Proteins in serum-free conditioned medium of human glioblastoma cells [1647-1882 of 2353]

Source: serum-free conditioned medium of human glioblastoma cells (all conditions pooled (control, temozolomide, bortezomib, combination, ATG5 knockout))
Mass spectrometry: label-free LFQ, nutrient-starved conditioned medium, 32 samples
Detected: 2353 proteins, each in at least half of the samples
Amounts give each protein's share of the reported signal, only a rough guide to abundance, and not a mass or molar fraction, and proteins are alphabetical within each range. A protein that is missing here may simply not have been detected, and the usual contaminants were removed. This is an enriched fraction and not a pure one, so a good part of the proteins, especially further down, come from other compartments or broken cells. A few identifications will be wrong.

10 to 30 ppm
gene	protein_name	usual_location
AAGAB	Alpha- and gamma-adaptin-binding protein p34	cytoplasm and cytosol
ACAT1	Acetyl-CoA acetyltransferase, mitochondrial	mitochondrion
ACTR10	Actin-related protein 10	cytoplasm and cytoskeleton
ACTR1B	Beta-centractin	cytoplasm and cytoskeleton
ADAM19	Disintegrin and metalloproteinase domain-containing protein 19	membrane
ADGRE5	Adhesion G protein-coupled receptor E5	cell membrane and secreted
ADRM1	Proteasomal ubiquitin receptor ADRM1	cytoplasm and nucleus
AGFG1	Arf-GAP domain and FG repeat-containing protein 1	nucleus and cytoplasmic vesicle
AGL	Glycogen debranching enzyme	cytoplasm
ALDH16A1	Aldehyde dehydrogenase family 16 member A1	
ALDH7A1	Alpha-aminoadipic semialdehyde dehydrogenase	cytoplasm and cytosol
AP1S2	AP-1 complex subunit sigma-2	Golgi and cytoplasmic vesicle membrane
AP3M1	AP-3 complex subunit mu-1	Golgi and cytoplasmic vesicle membrane
APIP	Methylthioribulose-1-phosphate dehydratase	cytoplasm
ARPP19	cAMP-regulated phosphoprotein 19	cytoplasm
ASAH1	Acid ceramidase	lysosome and secreted
ASF1A	Histone chaperone ASF1A	nucleus and chromosome
ASPSCR1	Tether containing UBX domain for GLUT4	endomembrane system and endoplasmic reticulum
ATOX1	Copper transport protein ATOX1	
ATP1A1	Sodium/potassium-transporting ATPase subunit alpha-1	cell membrane and basolateral cell membrane
ATRN	Attractin	cell membrane and secreted
BAIAP2	BAR/IMD domain-containing adapter protein 2	cytoplasm and membrane
BCAR1	Breast cancer anti-estrogen resistance protein 1	cell junction and focal adhesion
BID	BH3-interacting domain death agonist	cytoplasm and mitochondrion
BRK1	Protein BRICK1	cytoplasm and cytoskeleton
BTF3L4	Transcription factor BTF3 homolog 4	
CAD	Multifunctional protein CAD	cytoplasm and nucleus
CAVIN1	Caveolae-associated protein 1	membrane and caveola
CCDC6	Coiled-coil domain-containing protein 6	cytoplasm and cytoskeleton
CHERP	Calcium homeostasis endoplasmic reticulum protein	cytoplasm and perinuclear region
CHMP3	Charged multivesicular body protein 3	cytoplasm and cytosol
CKS1B	Cyclin-dependent kinases regulatory subunit 1	
CLINT1	Clathrin interactor 1	cytoplasm and perinuclear region
CNOT1	CCR4-NOT transcription complex subunit 1	cytoplasm and p-body
COASY	Bifunctional coenzyme A synthase	cytoplasm and mitochondrion
COCH	Cochlin	secreted and extracellular space
COPS9	COP9 signalosome complex subunit 9	nucleus and cytoplasm
CORO1A	Coronin-1A	cytoplasm and cytoskeleton
CPNE3	Copine-3	nucleus and cytoplasm
CREG1	Protein CREG1	secreted
CRLF3	Cytokine receptor-like factor 3	cytoplasm
CSDE1	Cold shock domain-containing protein E1	cytoplasm and stress granule
CSTF3	Cleavage stimulation factor subunit 3	nucleus
CTNNBL1	Beta-catenin-like protein 1	nucleus and cytoplasm
CTNND1	Catenin delta-1	cell junction and adherens junction
CYB5R3	NADH-cytochrome b5 reductase 3	endoplasmic reticulum and mitochondrion
DDRGK1	DDRGK domain-containing protein 1	endoplasmic reticulum
DDX19A/DDX19B	ATP-dependent RNA helicase DDX19A	cytoplasm and nucleus
DDX46	Probable ATP-dependent RNA helicase DDX46	nucleus and cajal body
DFFA	DNA fragmentation factor subunit alpha	cytoplasm
DHX29	ATP-dependent RNA helicase DHX29	cytoplasm
DLST	Dihydrolipoyllysine-residue succinyltransferase component of 2-oxoglutarate dehydrogenase complex, mitochondrial	mitochondrion and nucleus
DNAJC7	DnaJ homolog subfamily C member 7	cytoplasm and nucleus
DNPH1	5-hydroxymethyl-dUMP N-hydrolase	cytoplasm and nucleus
DRAP1	Dr1-associated corepressor	nucleus
DYNC1LI2	Cytoplasmic dynein 1 light intermediate chain 2	cytoplasm and cytoskeleton
EIF2B1	Translation initiation factor eIF2B subunit alpha	cytoplasm and cytosol
EMD	Emerin	nucleus
ENG	Endoglin	cell membrane
EXOSC5	Exosome complex component RRP46	nucleus and nucleolus
EXOSC8	Exosome complex component RRP43	cytoplasm and nucleus
F3	Tissue factor	membrane and secreted
FAM107B	Protein FAM107B	
FAT1	Protocadherin Fat 1	cell membrane and nucleus
FKBP2	Peptidyl-prolyl cis-trans isomerase FKBP2	endoplasmic reticulum
FKBP7	Peptidyl-prolyl cis-trans isomerase FKBP7	endoplasmic reticulum
FTH1	Ferritin heavy chain	cytoplasm and lysosome
GABARAPL1	Gamma-aminobutyric acid receptor-associated protein-like 1	cytoplasmic vesicle and autophagosome
GDF5	Growth/differentiation factor 5	secreted and cell membrane
GINS3	DNA replication complex GINS protein PSF3	nucleus and chromosome
GIPC1	PDZ domain-containing protein GIPC1	cytoplasm and membrane
GMPPB	Mannose-1-phosphate guanylyltransferase catalytic subunit beta	cytoplasm
GPC6	Glypican-6	cell membrane and secreted
GSTM2	Glutathione S-transferase Mu 2	cytoplasm
GTF2I	General transcription factor II-I	cytoplasm and nucleus
HDGFL2	Hepatoma-derived growth factor-related protein 2	nucleus and cytoplasm
HDHD2	Haloacid dehalogenase-like hydrolase domain-containing protein 2	
HIBADH	3-hydroxyisobutyrate dehydrogenase, mitochondrial	mitochondrion
HIKESHI	Protein Hikeshi	cytoplasm and cytosol
HSD17B10	3-hydroxyacyl-CoA dehydrogenase type-2	mitochondrion
IGBP1	Immunoglobulin-binding protein 1	cytoplasm
ILK	Scaffold protein ILK	cell junction and focal adhesion
IRF3	Interferon regulatory factor 3	cytoplasm and nucleus
ISG15	Ubiquitin-like protein ISG15	cytoplasm and secreted
ISYNA1	Inositol-3-phosphate synthase 1	cytoplasm
ITPA	Inosine triphosphate pyrophosphatase	cytoplasm
KANK2	KN motif and ankyrin repeat domain-containing protein 2	cytoplasm and mitochondrion
KCTD12	BTB/POZ domain-containing protein KCTD12	presynaptic cell membrane and postsynaptic cell membrane
KIF11	Kinesin-like protein KIF11	cytoplasm and cytoskeleton
KIRREL1	Kin of IRRE-like protein 1	cell membrane
KPNA6/KPNA5	Importin subunit alpha-7	
L3HYPDH	Trans-3-hydroxy-L-proline dehydratase	
LONP1	Lon protease homolog, mitochondrial	mitochondrion
LOXL1	Lysyl oxidase homolog 1	secreted and extracellular space
LRRFIP2	Leucine-rich repeat flightless-interacting protein 2	
LSM14A	Protein LSM14 homolog A	cytoplasm and p-body
LSM2	U6 snRNA-associated Sm-like protein LSm2	nucleus
LSM5	U6 snRNA-associated Sm-like protein LSm5	nucleus
LSM7	U6 snRNA-associated Sm-like protein LSm7	nucleus
LUZP1	Leucine zipper protein 1	cytoplasm and cytoskeleton
LZTFL1	Leucine zipper transcription factor-like protein 1	cytoplasm
MAVS	Mitochondrial antiviral-signaling protein	mitochondrion and peroxisome
MCM4	DNA replication licensing factor MCM4	nucleus and chromosome
MDC1	Mediator of DNA damage checkpoint protein 1	nucleus and chromosome
MEGF8	Multiple epidermal growth factor-like domains protein 8	membrane
MGP	Matrix Gla protein	secreted
MIEN1	Migration and invasion enhancer 1	cytoplasm and cytosol
MMP9	Matrix metalloproteinase-9	secreted and extracellular space
MORF4L1	Mortality factor 4-like protein 1	nucleus
MPRIP	Myosin phosphatase Rho-interacting protein	cytoplasm and cytoskeleton
MTA2	Metastasis-associated protein MTA2	nucleus
MYCBP	c-Myc-binding protein	cytoplasm and nucleus
MYG1	MYG1 exonuclease	nucleus and nucleoplasm
MYL9	Myosin regulatory light polypeptide 9	cytoplasm and cytoskeleton
NAGA	Alpha-N-acetylgalactosaminidase	lysosome
NCK1	SH2/SH3 adapter protein NCK1	cytoplasm and endoplasmic reticulum
NDE1	Nuclear distribution protein nudE homolog 1	cytoplasm and cytoskeleton
NECTIN3	Nectin-3	cell membrane and postsynaptic cell membrane
NEO1	Neogenin	cell membrane
NES	Nestin	
NOP2	28S rRNA (cytosine(4447)-C(5))-methyltransferase	nucleus and nucleolus
NRP2	Neuropilin-2	membrane and secreted
NSF	Vesicle-fusing ATPase	cytoplasm
NUDCD3	NudC domain-containing protein 3	
NUDT1	Oxidized purine nucleoside triphosphate hydrolase	cytoplasm and cytosol
NUDT2	Bis(5'-nucleosyl)-tetraphosphatase [asymmetrical]	
NUP37	Nucleoporin Nup37	chromosome and centromere
NUP43	Nucleoporin Nup43	chromosome and centromere
NUP50	Nuclear pore complex protein Nup50	nucleus and nuclear pore complex
OS9	Protein OS-9	endoplasmic reticulum
OSGEP	tRNA N6-adenosine threonylcarbamoyltransferase	cytoplasm and nucleus
OSTF1	Osteoclast-stimulating factor 1	cytoplasm
P4HA1	Prolyl 4-hydroxylase subunit alpha-1	endoplasmic reticulum
P4HA2	Prolyl 4-hydroxylase subunit alpha-2	endoplasmic reticulum
PAIP2	Polyadenylate-binding protein-interacting protein 2	cytoplasm
PAPSS1	Bifunctional 3'-phosphoadenosine 5'-phosphosulfate synthase 1	
PAPSS2	Bifunctional 3'-phosphoadenosine 5'-phosphosulfate synthase 2	
PAXX	Protein PAXX	nucleus and chromosome
PDE6D	Retinal rod rhodopsin-sensitive cGMP 3',5'-cyclic phosphodiesterase subunit delta	cytoplasm and cytosol
PDLIM4	PDZ and LIM domain protein 4	cytoplasm and cytoskeleton
PFKL	ATP-dependent 6-phosphofructokinase, liver type	cytoplasm
PHAX	Phosphorylated adapter RNA export protein	nucleus and nucleoplasm
PHGDH	D-3-phosphoglycerate dehydrogenase	
PLAA	Phospholipase A-2-activating protein	nucleus and cytoplasm
POGLUT3	Protein O-glucosyltransferase 3	endoplasmic reticulum
POLR1G	DNA-directed RNA polymerase I subunit RPA34	nucleus and nucleolus
POLR2H	DNA-directed RNA polymerases I, II, and III subunit RPABC3	nucleus and nucleolus
PPA2	Inorganic pyrophosphatase 2, mitochondrial	mitochondrion
PPP1CC	Serine/threonine-protein phosphatase PP1-gamma catalytic subunit	cytoplasm and nucleus
PQBP1	Polyglutamine-binding protein 1	nucleus and cytoplasmic granule
PRPSAP2	Phosphoribosyl pyrophosphate synthase-associated protein 2	
PSME3IP1	PSME3-interacting protein	nucleus
PSME4	Proteasome activator complex subunit 4	cytoplasm and cytosol
PSMG2	Proteasome assembly chaperone 2	nucleus
PSMG4	Proteasome assembly chaperone 4	
PTPRJ	Receptor-type tyrosine-protein phosphatase eta	cell membrane and cell projection
PTPRM	Receptor-type tyrosine-protein phosphatase mu	cell membrane
PUDP	Pseudouridine-5'-phosphatase	
PXN	Paxillin	cytoplasm and cytoskeleton
QTRT1	Queuine tRNA-ribosyltransferase catalytic subunit 1	cytoplasm and mitochondrion
RAB18	Ras-related protein Rab-18	endoplasmic reticulum and Golgi
RABGAP1	Rab GTPase-activating protein 1	cytoplasm and cytosol
RAP1B/RAP1BL/RAP1A	Ras-related protein Rap-1b	cell membrane and cytoplasm
RPE	Ribulose-phosphate 3-epimerase	
RPL13A/RPL13AP3	Large ribosomal subunit protein uL13	cytoplasm
RPL18A	Large ribosomal subunit protein eL20	cytoplasm
RPL21	Large ribosomal subunit protein eL21	cytoplasm and cytosol
RPL23	Large ribosomal subunit protein uL14	cytoplasm
RPL31	Large ribosomal subunit protein eL31	cytoplasm
RPL36	Large ribosomal subunit protein eL36	cytoplasm and cytosol
RPS27/RPS27L	Small ribosomal subunit protein eS27	cytoplasm and nucleus
RTF2	Replication termination factor 2	chromosome
S100A13	Protein S100-A13	cytoplasm and secreted
SDF2	Stromal cell-derived factor 2	secreted
SDHA	Succinate dehydrogenase [ubiquinone] flavoprotein subunit, mitochondrial	mitochondrion
SECTM1	Secreted and transmembrane protein 1	cell membrane and secreted
SEMA5A	Semaphorin-5A	membrane
SERF2	Small EDRK-rich factor 2	
SF3B6	Splicing factor 3B subunit 6	nucleus
SHMT1	Serine hydroxymethyltransferase, cytosolic	cytoplasm
SIRPA/SIRPB1	Tyrosine-protein phosphatase non-receptor type substrate 1	membrane
SLC39A10	Zinc transporter ZIP10	cell membrane and apical cell membrane
SMAD4	Mothers against decapentaplegic homolog 4	cytoplasm and nucleus
SMTN	Smoothelin	cytoplasm and cytoskeleton
SNAP23	Synaptosomal-associated protein 23	cell membrane and synapse
SNU13	NHP2-like protein 1	nucleus and nucleolus
SON	Protein SON	nucleus
SP100	Nuclear autoantigen Sp-100	nucleus and pml body
SRP19	Signal recognition particle 19 kDa protein	cytoplasm and nucleus
SRP72	Signal recognition particle subunit SRP72	cytoplasm and endoplasmic reticulum
SRPX2	Sushi repeat-containing protein SRPX2	secreted and cytoplasm
SRRM1	Serine/arginine repetitive matrix protein 1	nucleus
SRSF10/SRSF12	Serine/arginine-rich splicing factor 10	nucleus and cytoplasm
SRSF7	Serine/arginine-rich splicing factor 7	nucleus and cytoplasm
STAG2	Cohesin subunit SA-2	nucleus and chromosome
STAM2	Signal transducing adapter molecule 2	cytoplasm and early endosome membrane
STXBP1	Syntaxin-binding protein 1	cytoplasm and cytosol
SUMF2	Inactive C-alpha-formylglycine-generating enzyme 2	endoplasmic reticulum
TACC1	Transforming acidic coiled-coil-containing protein 1	cytoplasm and nucleus
TIGAR	Fructose-2,6-bisphosphatase TIGAR	cytoplasm and nucleus
TK1	Thymidine kinase, cytosolic	cytoplasm
TNFRSF11B	Tumor necrosis factor receptor superfamily member 11B	secreted
TOM1	Target of Myb1 membrane trafficking protein	cytoplasm and endosome membrane
TOP2A	DNA topoisomerase 2-alpha	cytoplasm and nucleus
TRA2B	Transformer-2 protein homolog beta	nucleus
TRIOBP	TRIO and F-actin-binding protein	nucleus and cytoplasm
TRIR	Telomerase RNA component interacting RNase	
TRMT112	Multifunctional methyltransferase subunit TRM112-like protein	nucleus and nucleoplasm
TSG101	Tumor susceptibility gene 101 protein	cytoplasm and early endosome membrane
TSR2	Pre-rRNA-processing protein TSR2 homolog	
TUFM	Elongation factor Tu, mitochondrial	mitochondrion
TXLNA	Alpha-taxilin	
UBE2B	Ubiquitin-conjugating enzyme E2 B	cell membrane and nucleus
UBE2T	Ubiquitin-conjugating enzyme E2 T	nucleus
UBE2Z	Ubiquitin-conjugating enzyme E2 Z	cytoplasm and nucleus
UBR7	Putative E3 ubiquitin-protein ligase UBR7	
UHRF1	E3 ubiquitin-protein ligase UHRF1	nucleus
UNC45A	Protein unc-45 homolog A	cytoplasm and perinuclear region
UPP1	Uridine phosphorylase 1	
UQCRH	Cytochrome b-c1 complex subunit 6, mitochondrial	mitochondrion
USP15	Ubiquitin carboxyl-terminal hydrolase 15	cytoplasm and nucleus
VAV2	Guanine nucleotide exchange factor VAV2	
VCAM1	Vascular cell adhesion protein 1	cell membrane and secreted
VPS28	Vacuolar protein sorting-associated protein 28 homolog	cell membrane and late endosome membrane
WBP2	WW domain-binding protein 2	cytoplasm and nucleus
WDFY1	WD repeat and FYVE domain-containing protein 1	early endosome
WDR44	WD repeat-containing protein 44	cytoplasm and cytosol
WDR48	WD repeat-containing protein 48	nucleus and cytoplasm
WDR82	WD repeat-containing protein 82	nucleus and chromosome
XPO7	Exportin-7	cytoplasm and nucleus
XRCC1	DNA repair protein XRCC1	nucleus and chromosome
XYLT2	Xylosyltransferase 2	Golgi and secreted
ZFAND5	AN1-type zinc finger protein 5	cytoplasm
ZNF428	Zinc finger protein 428	
ZPR1	Zinc finger protein ZPR1	nucleus and nucleolus
ZRANB2	Zinc finger Ran-binding domain-containing protein 2	nucleus